Title: MYC (Myc proto-oncogene protein), Homo sapiens

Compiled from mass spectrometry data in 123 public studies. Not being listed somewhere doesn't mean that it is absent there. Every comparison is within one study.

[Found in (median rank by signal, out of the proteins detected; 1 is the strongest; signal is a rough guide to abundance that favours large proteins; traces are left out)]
* OCI-AML2 cells — #380 of 2700 (1 study)
* imBMEP-A cells — #1300 of 3500 (1 study)
* kidney — #2300 of 6400 (1 study)
* blastocyst — #2700 of 5800 (1 study)
* Flp-In T-REx 293 cells — #3300 of 8300 (1 study)
* Jurkat cells — #2900 of 6500 (3 studies, 1600 to 4300)
* JJN-3 cells — #3600 of 8400 (1 study)
* metastatic pancreatic ductal adenocarcinoma tumor — #3300 of 7000 (1 study)
* MIA PaCa-2 cells — #3800 of 8600 (1 study)
* K562 cells — #3500 of 7100 (5 studies, 2200 to 5300)
* Kasumi-1 cells — #2800 of 4500 (1 study)
* SUM159PT cells — #3500 of 6000 (2 studies, 3200 to 3800)
* CD4+ T cells — #4000 of 7700 (1 study)
* breast — #3500 of 5900 (1 study)
* 22Rv1 cells — #4100 of 7300 (1 study)
* THP-1 cells — #4100 of 7100 (1 study)
* MD55A3 cells — #4300 of 7700 (1 study)
* HCT116 cells — #4800 of 9600 (2 studies, 3700 to 5900)
* HEK293T cells — #4300 of 7600 (5 studies, 2700 to 6100)
* T-REx-293 cells — #4600 of 8900 (1 study)
* D283 Med cells — #5000 of 9600 (1 study)
* HaCaT cells — #3900 of 5800 (1 study)
* HEK293 cells — #4600 of 7700 (9 studies, middle half 4400 to 4700)
* U2OS cells — #4700 of 8000 (1 study)
* KYSE-270 cells — #4800 of 8300 (1 study)
* SW1463 cells — #5000 of 8600 (1 study)
* Flp-In 293 cells — #4800 of 7700 (1 study)
* PC-3 cells — #4800 of 7500 (2 studies, 4400 to 5100)
* MEG-01 cells — #4700 of 7400 (1 study)
* U-87 MG cells — #4700 of 7400 (1 study)
* HepG2 cells — #5000 of 8200 (2 studies, 4300 to 5700)
* MelJuSo cells — #4500 of 6700 (1 study)
* MCF-7 cells — #5000 of 7800 (3 studies, 4900 to 5600)
* HT-29 cells — #4900 of 7500 (1 study)
* SW620 cells — #5100 of 7900 (1 study)
* HAP1 cells — #5500 of 9000 (2 studies, 5400 to 5600)
* NALM-6 cells — #5300 of 8100 (1 study)
* SW480 cells — #5300 of 7900 (1 study)
* PSN1 cells — #5600 of 8900 (1 study)
* T-ALL cells — #5200 of 7500 (1 study)
* lymphoma cell lines — #5800 of 9100 (1 study)
* SK-MEL-147 cells — #5500 of 8000 (1 study)
* prostate cancer cells — #6000 of 9600 (1 study)
* A549 cells (Homo sapiens with Influenza A virus) — #5700 of 8600 (1 study)
* NCI-H929 cells — #5800 of 8500 (1 study)
* HT-1080 cells — #6000 of 8900 (1 study)
* LS180 cells — #6700 of 11000 (1 study)

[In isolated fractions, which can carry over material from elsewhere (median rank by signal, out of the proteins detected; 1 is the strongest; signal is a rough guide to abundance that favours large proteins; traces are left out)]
* HCT116 cells, nucleus — #560 of 2700 (1 study)
* H1299 cells, nuclear inclusions — #750 of 3300 (1 study)
* HEK293 cells, chromatin — #1200 of 4500 (1 study)

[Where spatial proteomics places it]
* nucleus — NCI-H1568 cells, NCI-H1975 cells, NCI-H2009 cells, NCI-H727 cells, HEK293 cells
* nucleus, including speckles — HCC827 cells, NCI-H322 cells

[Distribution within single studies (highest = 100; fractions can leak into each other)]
* prostate cancer cell lines 100, esophagus cancer cell lines 88, pleura cancer cell lines 88, bone cancer cell lines 80, down to central nervous system cancer cell lines 29
* HCC1569 cells 100, BT-549 cells 93, SK-BR-3 cells 90, LCC2 cells 81, down to MCF7 cells 49
* SUM149PT cells 100, HCC38 cells 76, HCC1143 cells 74, BT-20 cells 73, down to HCC1419 cells 24
* HCC1599 cells 100, HCC2157 cells 75, MDA-MB-231 cells 33, MDA-MB-468 cells 32, down to SUM185PE cells 20
* Jurkat cells 100, SEM cells 92, A3 cells 85, ALL-PO cells 85, down to TALL-104 cells 21

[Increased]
* primary B cells isolated from human peripheral blood and cultured; EBV infection (2 days) vs uninfected: 14× (n=3)
* primary B cells isolated from human peripheral blood and cultured; EBV infection (4 days) vs uninfected: 3× (n=3)
* primary B cells isolated from human peripheral blood and cultured; EBV infection (7 days) vs uninfected: 2.3× (n=3)
* human Calu-3 lung adenocarcinoma cells; alpha variant SARS-CoV-2 (7 days) vs not infected: 1.3× (n=3)
* cultured human cells (FamB set); Torin vs DMSO: 1.4× (n=4)
* human HEK293T cells; MLN4924 (2 µM, 6 h) vs DMSO: 2× (n=3)
* human HEK293T cells; MLN4924 (2 µM, 24 h) vs DMSO: 1.7× (n=3)
* human HEK293 Flp-In T-REx cells expressing PSMA4-miniTurbo; MG132 (20 µM, 4 h) vs untreated: 3.6× (n=4)
* human HEK293T cells; MG132 vs DMSO in complete medium: 1.9× (n=4)
* human HepG2 hepatoma cells; diclofenac plus interleukin-6 vs interleukin-6 alone: 3.2× (n=3)
* human HepG2 hepatoma cells; diclofenac vs DMSO vehicle: 3.5× (n=3)
* human IMR90 lung fibroblasts; 8 uM Bortezomib (4 h) vs untreated, proliferative cells: 5.3× (n=4)
* human IMR90 lung fibroblasts; 8 uM Bortezomib (4 h) vs untreated, senescent cells: 4.7× (n=4)
* human JMSU1 bladder cancer cells; erdafitinib-resistant vs parental: 1.6× (n=3)
* early-stage non-small cell lung cancer tumours; squamous cell carcinoma vs adenocarcinoma: 1.9× (n=32)
* early-stage non-small cell lung cancer tumours; large cell carcinoma vs adenocarcinoma: 1.3× (n=22)
* early-stage non-small cell lung cancer tumours; large cell neuroendocrine carcinoma vs adenocarcinoma: 1.6× (n=10)
* human OPM2 multiple myeloma cells; 100 nM carfilzomib (4 h) vs DMSO: 1.7× (n=3)

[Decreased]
* human A431 epidermoid carcinoma cells; gefitinib (24 h) vs untreated, both with control siRNA: 1.8× (n=3)
* human A431 epidermoid carcinoma cells; gefitinib (48 h) vs untreated, both with control siRNA: 2.2× (n=3)
* human A431 epidermoid carcinoma cells; gefitinib (48 h) vs untreated, both with BCL6 siRNA: 1.6× (n=3)
* human A549 lung epithelial cells; A. baumannii outer membrane vesicles (100 μg/ml, 3 h) vs PBS: 2.2× (n=5)
* chromatin fraction of human BLaER1 cells; 24 h after induction vs uninduced, both DMSO vehicle: 2.3× (n=3)
* cultured human cells; covalent PIN1 inhibitor CL41 vs DMSO: 1.4× (n=2)
* cultured human cells; covalent PIN1 inhibitor CL71 vs DMSO: 1.5× (n=2)
* human D425 medulloblastoma cells; C7 (10 µM, 1 h) vs DMSO, both stimulated with bFGF: 1.3× (n=3)
* embryoid bodies differentiated from human hi12 iPSCs vs human hi12 induced pluripotent stem cells; embryoid bodies vs iPSCs: 3.4× (n=3)
* human GSC456 glioblastoma stem cells; YRDC knockdown vs control knockdown, both in high threonine medium: 1.6× (n=4)
* human HMC3 microglial cells; narciclasine (24 h) vs DMSO: 2× (n=3)
* human HT-1080 fibrosarcoma cells; elesclomol with CuCl2 vs vehicle (DMSO): 1.5× (n=3)
* human NGN3-inducible iPSC-derived neurons (NGN3m line) differentiated in culture; day 1 vs day 0 of doxycycline-induced NGN3 differentiation: quantified only in Day 0 (n=3)
* human NGN3-inducible iPSC-derived neurons (NGN3m line) differentiated in culture; day 3 vs day 0 of doxycycline-induced NGN3 differentiation: quantified only in Day 0 (n=3)
* human NGN3-inducible iPSC-derived neurons (NGN3m line) differentiated in culture; day 5 vs day 0 of doxycycline-induced NGN3 differentiation: quantified only in Day 0 (n=3)
* human JeKo-1 mantle cell lymphoma cells with CRISPR activation; CTL019 CAR-T cells (3 days) vs no CAR-T cells, non-targeting control: 1.8× (n=3)
* human LNCaP cells grown in charcoal-stripped serum medium; 10 nM R1881 vs ethanol vehicle: quantified only in vehicle (n=3)
* human MM.1S multiple myeloma cells; E14 (1 µM, 18 h) vs DMSO: 6× (n=4)
* human PaTu-8988T pancreatic cancer cells; 5 uM brequinar (24 h) vs DMSO: 1.4× (n=3)
* human PC3 cells; compound T (48 h) vs DMSO: 1.7× (n=3)
* human SW1222 colorectal cancer cells; hypoxia vs normoxia, both at pH 6.4: 2.9× (n=3)
* human SW1222 colorectal cancer cells; acidic pH 6.4 vs pH 7.4, both in hypoxia: 2.4× (n=3)

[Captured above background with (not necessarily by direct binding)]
* anti-HA pull-downs from human cultured cells arrested in mitosis with nocodazole and treated with BI-2536; PLK1-3HA pull-down vs control pull-down: 10× (n=6)
* native mononucleosome chromatin immunoprecipitates from human HEK293T cells; VPS72 antibody IP vs GFP antibody IP: quantified only in VPS72 IP (n=2)
* anti-GFP pull-downs from nuclear extracts of human K562 cells; GFP-LSD1 pull-down vs control pull-down: 3.2× (n=3)
* DNA-bait pull-downs from extracts of human acute leukemia cells; wild-type consensus motif bait vs mutated consensus motif bait: quantified only in consensus wild-type (n=4)
* His6-tagged bait pull-downs on m-IMAC columns from human MCF-7 cell lysate; His6-Max pull-down vs His6-GFP control pull-down: 150× (n=3, technical repeats)
* human NCI-H69 small cell lung cancer cells; EZH2 ProtA-TurboID vs IgG control, after DMSO: 2.7× (n=3)
* streptavidin pull-downs of biotinylated proteins from human RKO cells expressing TurboID-TRIM52 vs streptavidin pull-downs of biotinylated proteins from human RKO cells expressing TurboID-EGFP; TurboID-TRIM52 pull-down vs TurboID-EGFP pull-down, both with epoxomicin: 2.7× (n=3)
* Ni-NTA pull-downs of RNF4-TULIP2 constructs from human U2OS cells; RNF4-TULIP2 pull-down vs RNF4-TULIP2-ΔGG pull-down: quantified only in RNF4-TULIP2 (n=2)

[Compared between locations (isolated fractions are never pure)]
* Homo sapiens CD4+ T cells; nucleus vs cytosol, resting cells: 17× higher (n=3)
* Homo sapiens HEK293F cells; nuclear fraction vs cytoplasmic fraction: quantified only in nucleus input (n=4)
* extracellular vesicles from conditioned medium of human Jurkat cells; 100,000 g pellet vs 10,000 g pellet: quantified only in 100K pellet (n=3)

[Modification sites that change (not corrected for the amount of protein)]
* K163 acetylation (P01106): human HAP1 cells; MS-275 (3 µM, 24 h) vs untreated: 1.7× higher (n=3)
* K290 acetylation (P01106): human HAP1 cells; MS-275 (3 µM, 24 h) vs untreated: 1.8× higher (n=3)
* K338 acetylation (P01106): human HAP1 cells; MS-275 (3 µM, 24 h) vs untreated: 1.8× higher (n=3)
* S176 phosphorylation (P01106): human NCI-H358 lung cancer cells; MRTX1257 (24 h) vs DMSO: 1.7× lower (n=4)
* S176 phosphorylation (P01106): human PANC-1 pancreatic carcinoma cells; vvDD-IL2 vaccinia virus infection vs mock: 1.8× lower (n=4)
* S21 phosphorylation (P01106): human A549 cells; HBSS starvation (1 h) vs fed DMEM: 2.9× lower (n=6)
* S21 phosphorylation (P01106): human HCT116 cells; Salmonella infection (30 min) vs uninfected: 2.5× lower (n=3)
* S21 phosphorylation (P01106): human HCT116 cells; Salmonella infection (2 h) vs uninfected: 2.1× lower (n=3)
* S21 phosphorylation (P01106): human OVCAR5 ovarian cancer cells; cisplatin for 24 h vs untreated, V5 control cells: 2.8× lower (n=4)
* S21 phosphorylation (P01106): human pancreatic ductal adenocarcinoma cells; copanlisib (24 h) vs vehicle control (24 h): 2.3× lower (n=3)
* S21 phosphorylation (P01106): human pancreatic ductal adenocarcinoma cells; copanlisib plus subasumstat (24 h) vs vehicle control (24 h): 2.3× lower (n=3)
* S21 phosphorylation (P01106): human U2OS osteosarcoma cells; ionizing irradiation vs untreated, RNA-Bee lysis: 1.7× lower (n=3)
* S296 phosphorylation (P01106): human HCT116 cells; Salmonella infection (30 min) vs uninfected: 1.6× lower (n=3)
* S296 phosphorylation (P01106): human MM.1S multiple myeloma cells; 18 nM carfilzomib (24 h) vs DMSO: 7.1× higher (n=3)
* S296 phosphorylation (P01106): human OVCAR5 ovarian cancer cells; cisplatin for 24 h vs untreated, V5-CT45 cells: 1.9× higher (n=4)
* S296 phosphorylation (P01106): human SW-480 colorectal adenocarcinoma cells; LB-100 (4 µM, 12 h) vs untreated: 2.1× lower (n=4)
* S296 phosphorylation (P01106): human WM239a melanoma cells stably expressing BRAF V600E; trametinib (1 µM, 2 h) vs DMSO: 2.2× lower (n=4)
* S296 and/or S308 phosphorylation (P01106): human U2OS cells; thapsigargin (1 h) vs DMSO control: 2.3× lower (n=4)
* S308 phosphorylation (P01106): human 5637 bladder cancer cells; hypoxia and glucose deprivation vs normoxia and glucose-replete: 2.2× lower (n=3)
* S308 phosphorylation (P01106): human HCT116 cells; Salmonella infection (30 min) vs uninfected: 2.7× lower (n=3)
* S308 phosphorylation (P01106): human ML-1 cells; 10% serum (10 min) vs untreated: 3.1× higher (n=4)
* S308 phosphorylation (P01106): human OVCAR5 ovarian cancer cells; cisplatin for 24 h vs untreated, V5-CT45 cells: quantified only in CT45 cisplatin 24h (n=4)
* S308 phosphorylation (P01106): human WM239a melanoma cells stably expressing BRAF V600E; trametinib (1 µM, 2 h) vs DMSO: 3.5× lower (n=4)
* S359 phosphorylation (P01106): human A549 cells; HBSS starvation (1 h) vs fed DMEM: 1.8× lower (n=6)
* S363 phosphorylation (P01106): human A549 cells; HBSS starvation (1 h) vs fed DMEM: 2.1× lower (n=6)
* S363 phosphorylation (P01106): human Jurkat T cells; activation for 6 h vs unstimulated: 1.6× lower (n=3)
* S77 phosphorylation (P01106): human 5637 bladder cancer cells; hypoxia and glucose deprivation vs normoxia and glucose-replete: 2.5× lower (n=3)
* S77 phosphorylation (P01106): human A549 cells; HBSS starvation (1 h) vs fed DMEM: 5.3× lower (n=6)
* S77 phosphorylation (P01106): human A549 cells; rapamycin (1 h) vs untreated in DMEM: 2.9× lower (n=6)
* S77 phosphorylation (P01106): human HCT116 cells; Salmonella infection (30 min) vs uninfected: 2.3× lower (n=3)
* S77 phosphorylation (P01106): human HCT116 cells; Salmonella infection (2 h) vs uninfected: 2× lower (n=3)
* S77 phosphorylation (P01106): human PANC-1 pancreatic carcinoma cells; vvDD-IL2 vaccinia virus infection vs mock: 2.4× lower (n=4)
* S77 phosphorylation (P01106): human pancreatic ductal adenocarcinoma cells; copanlisib (24 h) vs vehicle control (24 h): 2× lower (n=3)
* S77 phosphorylation (P01106): human pancreatic ductal adenocarcinoma cells; copanlisib plus subasumstat (24 h) vs vehicle control (24 h): 2.1× lower (n=3)
* S77 phosphorylation (P01106): human RPE-1 retinal pigment epithelial cells; DYRK1A(WT)-SFB overexpression vs parental: 1.5× lower (n=4)
* S77 phosphorylation (P01106): human RPE-1 retinal pigment epithelial cells; kinase-dead DYRK1A(K188R)-SFB vs wild-type DYRK1A-SFB overexpression: 1.8× higher (n=4)
* S77 phosphorylation (P01106): human pluripotent stem cells differentiating into cerebral organoids; 4 days vs 0 min of differentiation: 1.9× lower (n=4)
* S77 phosphorylation (P01106): human pluripotent stem cells differentiating into cerebral organoids; 8 days vs 0 min of differentiation: 2.3× lower (n=4)
* S79 phosphorylation (P01106): human A549 cells; HBSS starvation (1 h) vs fed DMEM: 4.3× lower (n=6)
* S79 phosphorylation (P01106): human PANC-1 pancreatic carcinoma cells; vvDD-IL2 vaccinia virus infection vs mock: 2.1× lower (n=4)
* S86 phosphorylation (P01106): human DLD-1 cells; 10% serum (10 min) vs untreated: 43× lower (n=4)
* S86 phosphorylation (P01106): human NCI-H358 lung cancer cells; MRTX1257 (24 h) vs DMSO: 1.4× lower (n=4)
* S86 phosphorylation (P01106): human WM239a melanoma cells stably expressing BRAF V600E; trametinib (1 µM, 2 h) vs DMSO: 4.3× lower (n=4)
* T73 phosphorylation (P01106): human HCT116 cells; Salmonella infection (30 min) vs uninfected: 2.9× lower (n=3)
* T73 phosphorylation (P01106): human HCT116 cells; Salmonella infection for 2 h vs 30 min: 2.1× higher (n=3)
* Y89 phosphorylation (P01106): human DLD-1 cells; 10% serum (10 min) vs untreated: 2.3× higher (n=4)